Cardiolipin molecular species in liver of wild-type C57BL/6J mice

Cardiolipin is the signature phospholipid of the inner mitochondrial membrane. It carries four fatty-acid chains whose composition is tailored by remodelling enzymes. Livers were collected from adult male wild-type mice used as controls in a study of Mieap, a p53-inducible protein that takes part in mitochondrial quality control. Cardiolipin species were measured by reversed-phase LC-MS/MS after the acidic phospholipids were enriched on an anion-exchange column.

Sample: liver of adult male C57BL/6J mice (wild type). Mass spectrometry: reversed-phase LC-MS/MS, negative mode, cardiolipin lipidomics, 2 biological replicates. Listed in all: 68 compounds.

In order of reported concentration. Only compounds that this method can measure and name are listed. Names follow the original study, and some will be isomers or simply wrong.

CL 18:2_18:2_18:2_18:2
CL 18:1_18:2_18:2_18:2
CL 16:1_18:2_18:2_18:2
CL 18:2_18:1_18:1_18:2
CL 16:1_18:1_18:2_18:2
CL 18:2_18:2_18:2_20:3
CL 18:1_18:2_18:2_20:3
CL 18:2_18:1_16:1_18:1
CL 18:2_18:2_18:2_18:3
CL 18:2_16:1_16:1_18:2
CL 18:2_18:2_16:1_22:6
CL 18:2_18:2_18:3_20:3
CL 18:1_18:2_18:2_20:5
CL 18:1_18:2_18:2_20:2
CL 16:0_18:1_18:1_18:2
CL 16:0_18:1_18:2_22:6
CL 16:0_16:1_18:1_18:2
CL 18:1_16:0_16:1_18:1
CL 18:2_16:1_16:1_18:1
CL 16:1_18:2_18:3_20:4
CL 16:1_18:2_18:2_18:3
CL 18:1_16:0_16:0_18:1
CL 18:2_18:1_18:2_22:6
CL 18:2_18:1_18:1_18:1
CL 18:2_18:2_18:2_22:6
CL 17:1_18:2_18:2_18:2
CL 18:1_18:2_18:2_22:5
CL 20:5_16:1_18:2_16:1
CL 20:5_18:2_20:4_16:1
CL 17:1_18:1_18:2_18:2
CL 18:2_16:1_16:1_16:1
CL 16:0_18:2_18:2_18:2
CL 18:2_18:2_18:2_18:4
CL 18:1_18:2_18:2_20:1
CL 18:2_14:0_16:0_18:1
CL 18:2_14:0_16:1_18:1
CL 18:2_18:2_18:2_19:1
CL 16:0_18:1_18:2_18:2
CL 14:1_18:2_18:2_18:2
CL 18:2_18:2_20:2_20:3
CL 16:0_18:0_18:1_18:2
CL 16:1_18:2_18:4_20:4
CL 15:0_18:1_18:2_18:2
CL 18:1_16:0_16:0_16:1
CL 16:1_17:1_18:2_18:2
CL 16:1_18:2_22:6_22:6
CL 17:1_18:1_18:2_18:1
CL 16:1_17:1_18:2_20:4
CL 16:1_18:2_20:5_22:6
CL 18:1_18:2_18:2_19:1
CL 16:0_17:1_18:1_18:2
CL 16:0_18:1_18:2_20:3
CL 18:2_18:2_18:3_22:6
CL 18:1_18:2_20:2_20:3
CL 17:1_18:2_18:2_20:3
CL 18:1_18:2_20:1_20:5
CL 14:0_16:1_18:2_22:5
CL 14:0_16:1_18:2_20:5
CL 12:0_18:2_18:2_18:2
CL 15:1_18:2_18:2_18:2
CL 16:1_17:1_18:2_22:6
CL 16:1_17:1_18:2_22:5
CL 15:0_16:1_18:1_18:2
CL 14:1_16:1_18:2_22:6
CL 18:2_14:0_16:0_16:1
CL 15:0_16:1_18:2_18:2
CL 18:2_18:2_20:1_20:2
CL 18:1_18:2_20:5_22:6

Tetralinoleoyl cardiolipin leads the list at about a quarter of the measured signal, and species with 18:1 and 16:1 chains come next. Palmitoleoyl (16:1) species, such as 16:1_18:2_18:2_18:2, rank high. The order in which chains are listed does not indicate their position on the molecule.